# LOC123046525 Uncharacterized protein in Triticum aestivum

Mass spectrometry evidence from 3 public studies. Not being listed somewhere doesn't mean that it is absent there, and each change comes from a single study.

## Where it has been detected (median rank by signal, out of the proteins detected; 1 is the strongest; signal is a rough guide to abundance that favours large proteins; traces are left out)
* root [#2100 of 6100 (1 study)]
* sourdough bread (microbial community with Triticum aestivum) [#1200 of 1800 (1 study)]
* leaf [#2200 of 4100 (1 study)]